Equus caballus IGFBP2 (Insulin-like growth factor-binding protein 2)

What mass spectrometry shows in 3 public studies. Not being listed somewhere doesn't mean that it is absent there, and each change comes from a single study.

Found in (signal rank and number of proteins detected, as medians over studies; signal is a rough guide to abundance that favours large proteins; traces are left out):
synovial fluid  rank 260 of 670 (1 study)
articular cartilage  rank 1300 of 3000 (1 study)

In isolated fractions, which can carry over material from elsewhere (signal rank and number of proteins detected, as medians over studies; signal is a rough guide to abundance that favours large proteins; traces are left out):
myofibroblasts, culture medium  rank 82 of 610 (1 study)